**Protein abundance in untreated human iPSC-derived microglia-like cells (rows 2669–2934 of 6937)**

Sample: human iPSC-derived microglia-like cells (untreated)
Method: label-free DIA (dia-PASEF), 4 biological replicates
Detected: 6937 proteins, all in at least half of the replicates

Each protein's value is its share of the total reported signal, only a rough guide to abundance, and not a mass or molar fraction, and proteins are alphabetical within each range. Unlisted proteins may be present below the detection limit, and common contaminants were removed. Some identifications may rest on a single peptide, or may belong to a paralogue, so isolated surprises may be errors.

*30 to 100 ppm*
AAMP (Angio-associated migratory cell protein); ABCF2 (ATP-binding cassette sub-family F member 2); ABRAXAS2 (BRISC complex subunit Abraxas 2); ACSS3 (Acyl-CoA synthetase short-chain family member 3, mitochondrial); ACY1 (Aminoacylase-1); ADAM17 (Disintegrin and metalloproteinase domain-containing protein 17); ADAMDEC1 (ADAM DEC1); ADAP1 (Arf-GAP with dual PH domain-containing protein 1); AGPAT5 (1-acyl-sn-glycerol-3-phosphate acyltransferase epsilon); ALDH3A2 (Aldehyde dehydrogenase family 3 member A2); ALG1 (Chitobiosyldiphosphodolichol beta-mannosyltransferase); AMT (Aminomethyltransferase, mitochondrial); AP5S1 (AP-5 complex subunit sigma-1); ARFGAP1 (ADP-ribosylation factor GTPase-activating protein 1); ARG1 (Arginase-1); ARHGEF7 (Rho guanine nucleotide exchange factor 7); ARMCX3 (Armadillo repeat-containing X-linked protein 3); ASB6 (Ankyrin repeat and SOCS box protein 6); ATG3 (Ubiquitin-like-conjugating enzyme ATG3); ATG4C (Cysteine protease ATG4C); ATG5 (Autophagy protein 5); ATPAF2 (ATP synthase mitochondrial F1 complex assembly factor 2); BANF1 (Barrier-to-autointegration factor); BAZ1B (Tyrosine-protein kinase BAZ1B).
BCKDK (Branched-chain alpha-ketoacid dehydrogenase kinase); BLOC1S1 (Biogenesis of lysosome-related organelles complex 1 subunit 1); BTF3 (Transcription factor BTF3); CARD19 (Caspase recruitment domain-containing protein 19); CBR4 (3-oxoacyl-[acyl-carrier-protein] reductase); CCDC124 (Coiled-coil domain-containing protein 124); CCDC88A (Girdin); CD163 (Scavenger receptor cysteine-rich type 1 protein M130); CDC123 (Translation initiation factor eIF2 assembly protein); CDC23 (Cell division cycle protein 23 homolog); CHID1 (Chitinase domain-containing protein 1); CHURC1 (Protein Churchill); CLIP2 (CAP-Gly domain-containing linker protein 2); CLP1 (Polyribonucleotide 5'-hydroxyl-kinase Clp1); CLPTM1 (Putative lipid scramblase CLPTM1); CNOT9 (CCR4-NOT transcription complex subunit 9); COMMD5 (COMM domain-containing protein 5); COX20 (Cytochrome c oxidase assembly protein COX20, mitochondrial); CPSF2 (Cleavage and polyadenylation specificity factor subunit 2); CRACR2B (EF-hand calcium-binding domain-containing protein 4A); CREG1 (Protein CREG1); CRLF3 (Cytokine receptor-like factor 3); CRNKL1 (Crooked neck-like protein 1); CRTAP (Cartilage-associated protein).
CRYZ (Quinone oxidoreductase); CTPS2 (CTP synthase 2); CTR9 (RNA polymerase-associated protein CTR9 homolog); CUL4A (Cullin-4A); DDAH1 (N(G),N(G)-dimethylarginine dimethylaminohydrolase 1); DDRGK1 (DDRGK domain-containing protein 1); DENR (Density-regulated protein); DIAPH2 (Protein diaphanous homolog 2); DNAJB6 (DnaJ homolog subfamily B member 6); DOK1 (Docking protein 1); DPY19L3 (Protein C-mannosyl-transferase DPY19L3); DPYS (Dihydropyrimidinase); DYNC1LI2 (Cytoplasmic dynein 1 light intermediate chain 2); EBI3 (Interleukin-27 subunit beta); EFR3A (Protein EFR3 homolog A); EIF2B2 (Translation initiation factor eIF2B subunit beta); EIF2B5 (Translation initiation factor eIF2B subunit epsilon); EIF4E2 (Eukaryotic translation initiation factor 4E type 2); ELAC2 (Zinc phosphodiesterase ELAC protein 2); ELOC (Elongin-C); ELP3 (Elongator complex protein 3); EPHX1 (Epoxide hydrolase 1); ERBIN (Erbin); ERC1 (ELKS/Rab6-interacting/CAST family member 1).
ESCO1 (N-acetyltransferase ESCO1); EVI2B (Protein EVI2B); EXOC8 (Exocyst complex component 8); FABP3 (Fatty acid-binding protein, heart); FCSK (L-fucose kinase); FES (Tyrosine-protein kinase Fes/Fps); FKBP5 (Peptidyl-prolyl cis-trans isomerase FKBP5); FLNC (Filamin-C); FUNDC2 (FUN14 domain-containing protein 2); FUT8 (Alpha-(1,6)-fucosyltransferase); FYB1 (FYN-binding protein 1); GAL3ST4 (Galactose-3-O-sulfotransferase 4); GALK2 (N-acetylgalactosamine kinase); GCAT (2-amino-3-ketobutyrate coenzyme A ligase, mitochondrial); GDAP2 (Ganglioside-induced differentiation-associated protein 2); GDE1 (Glycerophosphodiester phosphodiesterase 1); GNL3 (Guanine nucleotide-binding protein-like 3); GPD1L (Glycerol-3-phosphate dehydrogenase 1-like protein); GRIPAP1 (GRIP1-associated protein 1); GRSF1 (G-rich sequence factor 1); GTF3C1 (General transcription factor 3C polypeptide 1); HARS2 (Histidine--tRNA ligase, mitochondrial); HDHD5 (Haloacid dehalogenase-like hydrolase domain-containing 5); HECTD3 (E3 ubiquitin-protein ligase HECTD3).
HFE (Hereditary hemochromatosis protein); HLCS (Biotin--protein ligase); HTATSF1 (17S U2 SnRNP complex component HTATSF1); IBA57 (Iron-sulfur cluster assembly factor IBA57, mitochondrial); IFT27 (Intraflagellar transport protein 27 homolog); IKBKB (Inhibitor of nuclear factor kappa-B kinase subunit beta); ILVBL (2-hydroxyacyl-CoA lyase 2); IMPDH1 (Inosine-5'-monophosphate dehydrogenase 1); INPP4A (Inositol polyphosphate-4-phosphatase type I A); INSM1 (Insulinoma-associated protein 1); ISCU (Iron-sulfur cluster assembly enzyme ISCU); JMJD6 (Bifunctional arginine demethylase and lysyl-hydroxylase JMJD6); KDM1A (Lysine-specific histone demethylase 1A); KIF13B (Kinesin-like protein KIF13B); KLC1 (Kinesin light chain 1); KPNA4 (Importin subunit alpha-3); LAMP3 (Lysosome-associated membrane glycoprotein 3); LANCL2 (LanC-like protein 2); LAPTM5 (Lysosomal-associated transmembrane protein 5); LCMT1 (Leucine carboxyl methyltransferase 1); LNPK (Endoplasmic reticulum junction formation protein lunapark); LRBA (Lipopolysaccharide-responsive and beige-like anchor protein); LRCH4 (Leucine-rich repeat and calponin homology domain-containing protein 4); LRRK1 (Leucine-rich repeat serine/threonine-protein kinase 1).
LRRK2 (Leucine-rich repeat serine/threonine-protein kinase 2); LRSAM1 (E3 ubiquitin-protein ligase LRSAM1); LUC7L3 (Luc7-like protein 3); LYRM7 (Complex III assembly factor LYRM7); MACROD1 (ADP-ribose glycohydrolase MACROD1); MAGT1 (Dolichyl-diphosphooligosaccharide--protein glycosyltransferase subunit MAGT1); MAN2C1 (Alpha-mannosidase 2C1); MBOAT7 (Membrane-bound acylglycerophosphatidylinositol O-acyltransferase MBOAT7); ME1 (NADP-dependent malic enzyme); MIA3 (Transport and Golgi organization protein 1 homolog); MLYCD (Malonyl-CoA decarboxylase, mitochondrial); MOB3A (MOB kinase activator 3A); MRPL11 (Large ribosomal subunit protein uL11m); MRPS10 (Small ribosomal subunit protein uS10m); MRPS30 (Large ribosomal subunit protein mL65); MTIF2 (Translation initiation factor IF-2, mitochondrial); MTOR (Serine/threonine-protein kinase mTOR); MYD88 (Myeloid differentiation primary response protein MyD88); MYEF2 (Myelin expression factor 2); NADSYN1 (Glutamine-dependent NAD(+) synthetase); NAIP (Baculoviral IAP repeat-containing protein 1); NAPG (Gamma-soluble NSF attachment protein); NAT1 (Arylamine N-acetyltransferase 1); NDUFA3 (NADH dehydrogenase [ubiquinone] 1 alpha subcomplex subunit 3).
NDUFB8 (NADH dehydrogenase [ubiquinone] 1 beta subcomplex subunit 8, mitochondrial); NFATC2 (Nuclear factor of activated T-cells, cytoplasmic 2); NIF3L1 (NIF3-like protein 1); NMNAT1 (Nicotinamide/nicotinic acid mononucleotide adenylyltransferase 1); NOC2L (Nucleolar complex protein 2 homolog); NUDT19 (Acyl-coenzyme A diphosphatase NUDT19); NUP133 (Nuclear pore complex protein Nup133); OSBPL11 (Oxysterol-binding protein-related protein 11); OSBPL3 (Oxysterol-binding protein-related protein 3); OSTC (Oligosaccharyltransferase complex subunit OSTC); PARP4 (Protein mono-ADP-ribosyltransferase PARP4); PCYT2 (Ethanolamine-phosphate cytidylyltransferase); PDCL3 (Phosducin-like protein 3); PDK3 ([Pyruvate dehydrogenase (acetyl-transferring)] kinase isozyme 3, mitochondrial); PES1 (Pescadillo homolog); PFKP (ATP-dependent 6-phosphofructokinase, platelet type); PGGT1B (Geranylgeranyl transferase type-1 subunit beta); PIP4P1 (Type 1 phosphatidylinositol 4,5-bisphosphate 4-phosphatase); PIR (Pirin); PKN2 (Serine/threonine-protein kinase N2); PLA2G4A (Cytosolic phospholipase A2); PLEKHA2 (Pleckstrin homology domain-containing family A member 2); PNKP (Bifunctional polynucleotide phosphatase/kinase); PNPLA6 (Patatin-like phospholipase domain-containing protein 6).
POGZ (Pogo transposable element with ZNF domain); PPIE (Peptidyl-prolyl cis-trans isomerase E); PPIL3 (Peptidyl-prolyl cis-trans isomerase-like 3); PPM1A (Protein phosphatase 1A); PPP2R5C (Serine/threonine-protein phosphatase 2A 56 kDa regulatory subunit gamma isoform); PPP4C (Serine/threonine-protein phosphatase 4 catalytic subunit); PPP4R3A (Serine/threonine-protein phosphatase 4 regulatory subunit 3A); PPP6R3 (Serine/threonine-protein phosphatase 6 regulatory subunit 3); PPT2 (Lysosomal thioesterase PPT2); PRAMEF22/PRAMEF19/PRAMEF18 (PRAME family member 22); PRKRA (Interferon-inducible double-stranded RNA-dependent protein kinase activator A); PRP4K (Serine/threonine-protein kinase PRP4 homolog); PRPF3 (U4/U6 small nuclear ribonucleoprotein Prp3); PRXL2A (Peroxiredoxin-like 2A); PSPH (Phosphoserine phosphatase); PTPN12 (Tyrosine-protein phosphatase non-receptor type 12); PUDP (Pseudouridine-5'-phosphatase); RAB29 (Ras-related protein Rab-7L1); RAB42 (Ras-related protein Rab-42); RABL3 (Rab-like protein 3); RASA4 (Ras GTPase-activating protein 4); RBBP9 (Serine hydrolase RBBP9); RBM10 (RNA-binding protein 10); RBM5 (RNA-binding protein 5).
RCSD1 (CapZ-interacting protein); RFC4 (Replication factor C subunit 4); RFT1 (Man(5)GlcNAc(2)-PP-dolichol translocation protein RFT1); RIC8A (Chaperone Ric-8A); RIPK1 (Receptor-interacting serine/threonine-protein kinase 1); RIPK3 (Receptor-interacting serine/threonine-protein kinase 3); RMC1 (Regulator of MON1-CCZ1 complex); RMDN3 (Regulator of microtubule dynamics protein 3); RPS4Y1 (Small ribosomal subunit protein eS4, Y isoform 1); RPS6KA4 (Ribosomal protein S6 kinase alpha-4); RRP8 (Ribosomal RNA-processing protein 8); RTF1 (RNA polymerase-associated protein RTF1 homolog); RTN4IP1 (NAD(P)H oxidoreductase RTN4IP1, mitochondrial); S100A6 (Protein S100-A6); SART1 (U4/U6.U5 tri-snRNP-associated protein 1); SBDS (Ribosome maturation protein SBDS); SCAMP4 (Secretory carrier-associated membrane protein 4); SEC24B (Protein transport protein Sec24B); SH3GLB2 (Endophilin-B2); SHPK (Sedoheptulokinase); SIGMAR1 (Sigma non-opioid intracellular receptor 1); SIRT2 (NAD-dependent protein deacetylase sirtuin-2); SKIC3 (Superkiller complex protein 3); SKIC8 (Superkiller complex protein 8).
SLC15A3 (Solute carrier family 15 member 3); SLC1A5 (Neutral amino acid transporter B(0)); SLC25A19 (Mitochondrial thiamine pyrophosphate carrier); SLC38A7 (Sodium-coupled neutral amino acid transporter 7); SLC46A3 (Lysosomal proton-coupled steroid conjugate and bile acid symporter SLC46A3); SLC49A4 (Solute carrier family 49 member 4); SLC8A1 (Sodium/calcium exchanger 1); SLTM (SAFB-like transcription modulator); SMARCD2 (SWI/SNF-related matrix-associated actin-dependent regulator of chromatin subfamily D member 2); SMARCE1 (SWI/SNF-related matrix-associated actin-dependent regulator of chromatin subfamily E member 1); SNF8 (Vacuolar-sorting protein SNF8); SNX30 (Sorting nexin-30); SORD (Sorbitol dehydrogenase); SPATA20 (Spermatogenesis-associated protein 20); SRP19 (Signal recognition particle 19 kDa protein); SRSF11 (Serine/arginine-rich splicing factor 11); STAG2 (Cohesin subunit SA-2); STIM1 (Stromal interaction molecule 1); STRN (Striatin); STX3 (Syntaxin-3); SUMO1P1/SUMO1 (Small ubiquitin-related modifier 5); TAF9 (Transcription initiation factor TFIID subunit 9); TBC1D17 (TBC1 domain family member 17); TBL1XR1 (F-box-like/WD repeat-containing protein TBL1XR1).
TEX264 (Testis-expressed protein 264); TIMM17B (Mitochondrial import inner membrane translocase subunit Tim17-B); TIPRL (TIP41-like protein); TNFAIP2 (Tumor necrosis factor alpha-induced protein 2); TNFSF13 (Tumor necrosis factor ligand superfamily member 13); TNS3 (Tensin-3); TOMM34 (Mitochondrial import receptor subunit TOM34); TOR3A (Torsin-3A); TRABD (TraB domain-containing protein); TRIM4 (E3 ubiquitin-protein ligase TRIM4); TRIP12 (E3 ubiquitin-protein ligase TRIP12); TRRAP (Transformation/transcription domain-associated protein); TUBGCP3 (Gamma-tubulin complex component 3); TWF1 (Twinfilin-1); TXLNA (Alpha-taxilin); UBAP2L (Ubiquitin-associated protein 2-like); UBE3A (Ubiquitin-protein ligase E3A); UBE4A (Ubiquitin conjugation factor E4 A); USP39 (Ubiquitin carboxyl-terminal hydrolase 39); VMA21 (Vacuolar ATPase assembly integral membrane protein VMA21); VPS36 (Vacuolar protein-sorting-associated protein 36); WBP2 (WW domain-binding protein 2); XPO7 (Exportin-7); YME1L1 (ATP-dependent zinc metalloprotease YME1L1).
ZMIZ2 (Zinc finger MIZ domain-containing protein 2); ZNF579 (Zinc finger protein 579).